## Mouse lymph node B cells after anti-IgM plus IL-4 stimulation compared with naive B cells [1-236 of 4255]

B cells from adult C57BL/6 mouse lymph nodes were cultured for 40 hours with anti-IgM and IL-4 and compared with naive B cells. Anti-IgM engages the B cell receptor, and IL-4 is a helper T cell cytokine that supports B cell survival and growth, so together they activate the cells without CD40 co-stimulation.

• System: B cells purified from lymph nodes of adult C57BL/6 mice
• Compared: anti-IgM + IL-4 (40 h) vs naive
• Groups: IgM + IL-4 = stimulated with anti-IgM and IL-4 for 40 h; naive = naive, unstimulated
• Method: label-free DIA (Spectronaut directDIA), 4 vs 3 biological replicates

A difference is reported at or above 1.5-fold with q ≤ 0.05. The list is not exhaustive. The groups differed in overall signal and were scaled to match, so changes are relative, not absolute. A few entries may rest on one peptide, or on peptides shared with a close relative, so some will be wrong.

Of 6893 proteins tested, 2301 were higher and 1954 lower in “IgM + IL-4” than in “naive”.

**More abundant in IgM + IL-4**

| gene name | protein | factor | consistent replicates | q |
| --- | --- | --- | --- | --- |
| Tacc3 | Transforming acidic coiled-coil-containing protein 3 | 140x | 4/4 | 2e-07 |
| Gstt3 | Glutathione S-transferase theta-3 | 82x | 4/4 | 8e-07 |
| Hells | Lymphocyte-specific helicase | 75x | 4/4 | 9e-06 |
| Mapkbp1 | Mitogen-activated protein kinase-binding protein 1 | 67x | 2/2 | 3e-05 |
| Cluh | Clustered mitochondria protein homolog | 66x | 4/4 | 8e-10 |
| Slc16a1 | Monocarboxylate transporter 1 | 57x | 4/4 | 1e-07 |
| Ifih1 | Interferon-induced helicase C domain-containing protein 1 | 56x | 4/4 | 0.0007 |
| Timeless | Protein timeless homolog | 51x | 4/4 | 2e-05 |
| Ncapd2 | Condensin complex subunit 1 | 49x | 4/4 | 3e-06 |
| Dhcr24 | Delta(24)-sterol reductase | 47x | 4/4 | 5e-07 |
| Hmgcs1 | Hydroxymethylglutaryl-CoA synthase, cytoplasmic | 47x | 4/4 | 6e-07 |
| Ncapd3 | Condensin-2 complex subunit D3 | 44x | 4/4 | 2e-05 |
| Mki67 | Proliferation marker protein Ki-67 | 43x | 4/4 | 2e-05 |
| Ercc6l | DNA excision repair protein ERCC-6-like | 42x | 4/4 | 3e-07 |
| Cyp51a1 | Lanosterol 14-alpha demethylase | 41x | 4/4 | 6e-08 |
| Mthfd2 | Bifunctional methylenetetrahydrofolate dehydrogenase/cyclohydrolase, mitochondrial | 41x | 4/4 | 1e-07 |
| Ncapg | E9Non-SMC condensin I complex, subunit G | 38x | 4/4 | 0.0001 |
| Hk2 | Hexokinase-2 | 37x | 4/4 | 2e-07 |
| Pmvk | Phosphomevalonate kinase | 37x | 4/4 | 4e-07 |
| Trio | Triple functional domain protein | 35x | 4/4 | 5e-07 |
| Fanci | Fanconi anemia group I protein homolog | 34x | 4/4 | 0.02 |
| Trip13 | Pachytene checkpoint protein 2 homolog | 32x | 4/4 | 2e-06 |
| Smc4 | Structural maintenance of chromosomes protein 4 | 32x | 4/4 | 2e-07 |
| Pex19 | Peroxisomal biogenesis factor 19 | 32x | 4/4 | 6e-07 |
| Kpna2 | Importin subunit alpha-1 | 31x | 4/4 | 3e-08 |
| Samsn1 | SAM domain-containing protein SAMSN-1 | 30x | 4/4 | 6e-08 |
| Otud5 | OTU domain-containing protein 5 | 28x | 4/4 | 2e-07 |
| Nudt19 | Acyl-coenzyme A diphosphatase NUDT19 | 28x | 4/4 | 5e-07 |
| Smc2 | Structural maintenance of chromosomes protein 2 | 28x | 4/4 | 3e-08 |
| Slc12a2 | Solute carrier family 12 member 2 | 26x | 4/4 | 6e-06 |
| Dhdds | Dehydrodolichyl diphosphate synthase complex subunit Dhdds | 25x | 4/4 | 4e-06 |
| Dohh | Deoxyhypusine hydroxylase | 24x | 4/4 | 2e-06 |
| Iap | IgE-binding protein | 24x | 4/4 | 0.0003 |
| Cdk5rap1 | Mitochondrial tRNA methylthiotransferase CDK5RAP1 | 23x | 4/4 | 0.0003 |
| Pole | DNA polymerase epsilon catalytic subunit A | 23x | 4/4 | 5e-08 |
| Dnmt3a | DNA (cytosine-5)-methyltransferase 3A | 22x | 4/4 | 2e-07 |
| Ube2s | Ubiquitin-conjugating enzyme E2 S | 22x | 4/4 | 2e-07 |
| Dut | Deoxyuridine 5'-triphosphate nucleotidohydrolase | 22x | 4/4 | 2e-08 |
| Topbp1 | DNA topoisomerase 2-binding protein 1 | 21x | 4/4 | 3e-07 |
| Helq | Helicase POLQ-like | 21x | 4/4 | 0.0003 |
| Serpina3f | Serine protease inhibitor A3F | 20x | 4/4 | 9e-05 |
| Tonsl | Tonsoku-like protein | 20x | 4/4 | 8e-07 |
| Vgll4 | Transcription cofactor vestigial-like protein 4 | 20x | 4/4 | 7e-07 |
| Calcoco1 | Calcium-binding and coiled-coil domain-containing protein 1 | 19x | 4/4 | 8e-06 |
| Cenpt | Centromere protein T | 19x | 4/4 | 2e-05 |
| Tfrc | Transferrin receptor protein 1 | 19x | 4/4 | 5e-08 |
| Bend3 | BEN domain-containing protein 3 | 19x | 4/4 | 5e-05 |
| Serpinb9 | Leukocyte elastase inhibitor | 18x | 4/4 | 4e-07 |
| Timm17a | Mitochondrial import inner membrane translocase subunit Tim17-A | 18x | 4/4 | 4e-05 |
| Shq1 | Protein SHQ1 homolog | 18x | 4/4 | 5e-07 |
| Rrm1 | Ribonucleoside-diphosphate reductase large subunit | 18x | 4/4 | 1e-08 |
| Lig1 | DNA ligase 1 | 18x | 4/4 | 2e-08 |
| Lss | Lanosterol synthase | 18x | 4/4 | 7e-08 |
| Fem1b | Protein fem-1 homolog B | 18x | 4/4 | 0.0002 |
| Ankrd28 | Serine/threonine-protein phosphatase 6 regulatory ankyrin repeat subunit A | 18x | 4/4 | 5e-08 |
| Itga6 | Integrin alpha-6 | 18x | 4/4 | 2e-05 |
| Marcks | Myristoylated alanine-rich C-kinase substrate | 17x | 4/4 | 4e-07 |
| Chchd6 | MICOS complex subunit Mic25 | 17x | 4/4 | 2e-06 |
| Notch2 | Neurogenic locus notch homolog protein 2 | 16x | 4/4 | 1e-06 |

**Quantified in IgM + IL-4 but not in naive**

| gene | name | replicates detected |
| --- | --- | --- |
| Cdk1 | Cyclin-dependent kinase 1 | 4/4 |
| Kif15 | Kinesin-like protein KIF15 | 4/4 |
| Kif11 | Kinesin-like protein KIF11 | 4/4 |
| Iigp1 | Interferon-inducible GTPase 1 | 4/4 |
| Rrm2 | Ribonucleoside-diphosphate reductase subunit M2 | 4/4 |
| Kif4 | Chromosome-associated kinesin KIF4 | 4/4 |
| Kif2c | Kinesin-like protein KIF2C | 4/4 |
| Kntc1 | Kinetochore-associated protein 1 | 4/4 |
| Plekhm2 | Pleckstrin homology domain-containing family M member 2 | 4/4 |
| Ncaph | Condensin complex subunit 2 | 4/4 |
| Rilpl2 | RILP-like protein 2 | 4/4 |
| P4ha1 | Prolyl 4-hydroxylase subunit alpha-1 | 4/4 |
| Chaf1b | Chromatin assembly factor 1 subunit B | 4/4 |
| Tpx2 | Targeting protein for Xklp2 | 4/4 |
| Bub1 | Mitotic checkpoint serine/threonine-protein kinase BUB1 | 4/4 |
| Pclaf | PCNA-associated factor | 4/4 |
| Kif22 | Kinesin-like protein KIF22 | 4/4 |
| Bcat1 | Branched-chain-amino-acid aminotransferase, cytosolic | 4/4 |
| Slc16a3 | Monocarboxylate transporter 4 | 4/4 |
| Incenp | Inner centromere protein | 4/4 |
| Chaf1a | Chromatin assembly factor 1 subunit A | 4/4 |
| Asns | Asparagine synthetase [glutamine-hydrolyzing] | 4/4 |
| Cdca2 | Cell division cycle-associated protein 2 | 4/4 |
| Kif20a | Kinesin-like protein KIF20A | 4/4 |
| Poglut2 | Protein O-glucosyltransferase 2 | 4/4 |
| Tyms | Thymidylate synthase | 4/4 |
| Cep55 | Centrosomal protein of 55 kDa | 4/4 |
| Rmi2 | RecQ-mediated genome instability protein 2 | 4/4 |
| Shcbp1 | SHC SH2 domain-binding protein 1 | 4/4 |
| Aurkb | Aurora kinase B | 4/4 |
| Mt1 | Metallothionein-1 | 4/4 |
| Egr2 | E3 SUMO-protein ligase EGR2 | 4/4 |
| Plscr1 | Phospholipid scramblase 1 | 4/4 |
| Ptgs1 | Prostaglandin G/H synthase 1 | 4/4 |
| Nusap1 | Nucleolar and spindle-associated protein 1 | 4/4 |
| Zwilch | Protein zwilch homolog | 4/4 |
| Orc1 | Origin recognition complex subunit 1 | 4/4 |
| Fam111a | Serine protease FAM111A | 4/4 |
| Hmgcr | 3-hydroxy-3-methylglutaryl-coenzyme A reductase | 4/4 |
| Sqle | Squalene monooxygenase | 4/4 |
| Casp4 | Caspase-4 | 4/4 |
| Niban1 | Protein Niban 1 | 4/4 |
| Cdca8 | Borealin | 4/4 |
| Bub1b | Mitotic checkpoint serine/threonine-protein kinase BUB1 beta | 4/4 |
| Cit | Citron Rho-interacting kinase | 4/4 |
| Cip2a | Protein CIP2A | 4/4 |
| Pole2 | DNA polymerase epsilon subunit 2 | 4/4 |
| Nfil3 | Nuclear factor interleukin-3-regulated protein | 4/4 |
| Kif23 | Kinesin-like protein KIF23 | 4/4 |
| Racgap1 | Rac GTPase-activating protein 1 | 4/4 |
| Rad51ap1 | RAD51-associated protein 1 | 4/4 |
| Bcl2l1 | Bcl-2-like protein 1 | 4/4 |
| Ccna2 | Cyclin-A2 | 4/4 |
| Dlgap5 | Disks large-associated protein 5 | 4/4 |
| Pbk | Lymphokine-activated killer T-cell-originated protein kinase | 4/4 |
| Chek1 | Serine/threonine-protein kinase Chk1 | 4/4 |
| Birc5 | Baculoviral IAP repeat-containing protein 5 | 4/4 |
| Plk1 | Serine/threonine-protein kinase PLK1 | 4/4 |
| Ak4 | Adenylate kinase 4, mitochondrial | 4/4 |

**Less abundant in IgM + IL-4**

| gene | name | factor | consistent replicates | q |
| --- | --- | --- | --- | --- |
| H2ac20 | Histone H2A type 2-C | 370x | 3/3 | 2e-07 |
| Arhgef18 | Rho guanine nucleotide exchange factor 18 | 120x | 4/4 | 3e-06 |
| Slfn5 | Schlafen family member 5 | 71x | 4/4 | 1e-06 |
| Ifit3 | Interferon-induced protein with tetratricopeptide repeats 3 | 68x | 2/2 | 0.0002 |
| Poll | DNA polymerase lambda | 65x | 2/2 | 7e-06 |
| Cd55 | Complement decay-accelerating factor, GPI-anchored | 57x | 2/2 | 7e-06 |
| Eme2 | Structure-specific endonuclease subunit EME2 | 48x | 3/3 | 3e-05 |
| Myo1f | Unconventional myosin-If | 48x | 2/2 | 0.0001 |
| Pde2a | cGMP-dependent 3',5'-cyclic phosphodiesterase | 35x | 2/2 | 0.0002 |
| Cdt1 | DNA replication factor Cdt1 | 33x | 3/3 | 1e-06 |
| Cd1d1 | Antigen-presenting glycoprotein CD1d1 | 33x | 2/2 | 9e-06 |
| H2bc3 | Histone H2B type 1-B | 33x | 4/4 | 0.0007 |
| Card19 | Caspase recruitment domain-containing protein 19 | 32x | 4/4 | 4e-06 |
| Arhgap18 | Rho GTPase-activating protein 18 | 32x | 2/2 | 2e-05 |
| Ampd3 | AMP deaminase 3 | 32x | 4/4 | 4e-07 |
| Pdp1 | [Pyruvate dehydrogenase [acetyl-transferring]]-phosphatase 1, mitochondrial | 32x | 4/4 | 5e-07 |
| Rasgrp2 | RAS guanyl-releasing protein 2 | 31x | 4/4 | 1e-06 |
| Dok3 | Docking protein 3 | 30x | 4/4 | 3e-08 |
| Grap2 | GRB2-related adaptor protein 2 | 28x | 4/4 | 6e-07 |
| Brwd1 | Bromodomain and WD repeat-containing protein 1 | 28x | 4/4 | 0.0001 |
| Tecpr1 | Tectonin beta-propeller repeat-containing protein 1 | 27x | 4/4 | 4e-07 |
| Cpm | Carboxypeptidase M | 26x | 4/4 | 3e-06 |
| Fry | Protein furry homolog | 26x | 3/3 | 0.0003 |
| H2bc14 | Histone H2B type 1-M | 25x | 4/4 | 0.006 |
| Mdm1 | Nuclear protein MDM1 | 24x | 3/3 | 8e-06 |
| Cdkn1b | Cyclin-dependent kinase inhibitor 1B | 23x | 4/4 | 1e-06 |
| Apoh | Beta-2-glycoprotein 1 | 23x | 4/4 | 2e-05 |
| Igfbp2 | Insulin-like growth factor-binding protein 2 | 22x | 2/2 | 4e-05 |
| Anxa1 | Annexin A1 | 22x | 4/4 | 8e-07 |
| Fgd3 | FYVE, RhoGEF and PH domain-containing protein 3 | 22x | 4/4 | 2e-06 |
| Syk | Tyrosine-protein kinase SYK | 21x | 4/4 | 4e-08 |
| Bank1 | B-cell scaffold protein with ankyrin repeats | 20x | 4/4 | 2e-07 |
| Znf260 | Zinc finger protein 260 | 20x | 3/3 | 0.0002 |
| Cep135 | Centrosomal protein of 135 kDa | 20x | 4/4 | 3e-07 |
| Crocc | Rootletin | 20x | 4/4 | 2e-06 |
| Thbs4 | Thrombospondin-4 | 19x | 4/4 | 1e-05 |
| Ly6d | Lymphocyte antigen 6D | 18x | 4/4 | 8e-07 |
| Tespa1 | Protein TESPA1 | 18x | 3/3 | 0.001 |
| Cr2 | Complement receptor type 2 | 18x | 4/4 | 8e-08 |
| Lrrk2 | Leucine-rich repeat serine/threonine-protein kinase 2 | 18x | 4/4 | 7e-05 |
| Rbl2 | Retinoblastoma-like protein 2 | 17x | 4/4 | 0.0002 |
| Hck | Tyrosine-protein kinase HCK | 17x | 3/3 | 4e-07 |
| Tk2 | Thymidine kinase 2, mitochondrial | 17x | 3/3 | 3e-06 |
| Tcp11l2 | T-complex protein 11-like protein 2 | 17x | 3/3 | 0.0002 |
| Jup | Junction plakoglobin | 17x | 4/4 | 0.0005 |
| Cep95 | Centrosomal protein of 95 kDa | 16x | 4/4 | 0.0005 |
| Dennd3 | DENN domain-containing protein 3 | 16x | 4/4 | 0.0001 |
| Cyp4f3 | Cytochrome P450 4F3 | 16x | 4/4 | 2e-06 |
| Ighd | A0A0A6Immunoglobulin heavy constant delta | 16x | 4/4 | 1e-07 |
| Sell | L-selectin | 16x | 4/4 | 8e-06 |
| Cxxc5 | CXXC-type zinc finger protein 5 | 16x | 4/4 | 1e-05 |
| Gmfg | Glia maturation factor gamma | 15x | 4/4 | 5e-08 |
| Pyhin1 | Pyrin and HIN domain-containing protein 1 | 15x | 4/4 | 8e-08 |
| Dolpp1 | Dolichyldiphosphatase 1 | 15x | 4/4 | 4e-05 |
| Actbl2 | Beta-actin-like protein 2 | 15x | 4/4 | 7e-08 |
| Itih4 | Inter alpha-trypsin inhibitor, heavy chain 4 | 14x | 2/2 | 0.0004 |
| Slamf1 | Signaling lymphocytic activation molecule | 14x | 4/4 | 0.0002 |
| F13b | Coagulation factor XIII B chain | 14x | 2/2 | 0.0009 |
| Zc3h12a | Endoribonuclease ZC3H12A | 14x | 4/4 | 3e-05 |

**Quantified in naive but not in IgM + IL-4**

| gene name | description | replicates detected |
| --- | --- | --- |
| Phf1 | PHD finger protein 1 | 3/3 |
| Nlrc4 | NLR family CARD domain-containing protein 4 | 3/3 |
| H2ax | Histone H2AX | 3/3 |
| Ifit2 | Interferon-induced protein with tetratricopeptide repeats 2 | 3/3 |
| Klhl14 | Kelch-like protein 14 | 3/3 |
| Ifit1 | Antiviral innate immune response effector IFIT1 | 3/3 |
| Ces1d | Carboxylesterase 1D | 3/3 |
| Fcgrt | IgG receptor FcRn large subunit p51 | 3/3 |
| Poc1b | POC1 centriolar protein homolog B | 3/3 |
| Smug1 | Single-strand selective monofunctional uracil DNA glycosylase | 3/3 |
| Lpcat2 | Lysophosphatidylcholine acyltransferase 2 | 3/3 |
| Kctd14 | A0A0U1Potassium channel tetramerisation domain containing 14 | 3/3 |
| Scml4 | Sex comb on midleg-like protein 4 | 3/3 |
| Rbpms | RNA-binding protein with multiple splicing | 3/3 |
| Ccr6 | C-C chemokine receptor type 6 | 3/3 |
| B3gnt8 | UDP-GlcNAc:betaGal beta-1,3-N-acetylglucosaminyltransferase 8 | 3/3 |
| Q9CRW3 | UPF0538 protein C2orf76 homolog | 3/3 |
| Arg1 | Arginase-1 | 3/3 |
| Clu | Clusterin | 3/3 |
| Comp | Cartilage oligomeric matrix protein | 3/3 |
| Slc25a45 | Solute carrier family 25 member 45 | 3/3 |
| Cd36 | Platelet glycoprotein 4 | 3/3 |
| S100a4 | Protein S100-A4 | 3/3 |
| Lum | Lumican | 3/3 |
| Apoe | Apolipoprotein E | 3/3 |
| H2-Q10 | H-2 class I histocompatibility antigen, Q10 alpha chain | 3/3 |
| Amy1 | Alpha-amylase 1 | 3/3 |
| Fam151b | Protein FAM151B | 3/3 |
| Rflnb | Refilin-B | 3/3 |
| Fgg | Fibrinogen gamma chain | 3/3 |
| P2ry10 | Putative P2Y purinoceptor 10 | 3/3 |
| Znf652 | Zinc finger protein 652 | 3/3 |
| Col6a1 | Collagen alpha-1(VI) chain | 3/3 |
| Nemp2 | Nuclear envelope integral membrane protein 2 | 3/3 |
| IGHG3 | A0A4E9IgG3 | 3/3 |
| Rftn2 | Raftlin-2 | 3/3 |
| Thy1 | Thy-1 membrane glycoprotein | 3/3 |
| Icoslg | ICOS ligand | 3/3 |
| Abcg3 | ATP-binding cassette sub-family G member 3 | 3/3 |
| Spp2 | Secreted phosphoprotein 24 | 3/3 |
| Tifa | TRAF-interacting protein with FHA domain-containing protein A | 3/3 |
| Cyp39a1 | 24-hydroxycholesterol 7-alpha-hydroxylase | 3/3 |
| Irgc | Interferon-inducible GTPase 5 | 3/3 |
| Col3a1 | Collagen alpha-1(III) chain | 3/3 |
| Rtp4 | Receptor-transporting protein 4 | 3/3 |
| Fcrl5 | Fc receptor-like protein 5 | 3/3 |
| Srr | Serine racemase | 3/3 |
| S1pr1 | Sphingosine 1-phosphate receptor 1 | 3/3 |
| Ltb | Lymphotoxin-beta | 3/3 |
| Dnajc14 | DnaJ homolog subfamily C member 14 | 3/3 |
| Tmem71 | Transmembrane protein 71 | 3/3 |
| Hgfac | Hepatocyte growth factor activator serine protease | 3/3 |
| Tafazzin | Tafazzin | 3/3 |
| Rufy2 | RUN and FYVE domain-containing protein 2 | 3/3 |
| Thap1 | THAP domain-containing protein 1 | 3/3 |
| Col18a1 | Collagen alpha-1(XVIII) chain | 3/3 |
| Marchf1 | E3 ubiquitin-protein ligase MARCHF1 | 3/3 |
| Hbp1 | HMG box-containing protein 1 | 3/3 |
| Kdelr1 | ER lumen protein-retaining receptor 1 | 3/3 |

Proliferation proteins (Ki-67, condensins, CDK1, CENP-E) and sterol-synthesis enzymes rose. The complement regulator CD55 and the lipid-antigen-presenting molecule CD1d fell over 30-fold. Naive-cell signalling adaptors such as GRAP2, DOK3 and RASGRP2 also fell.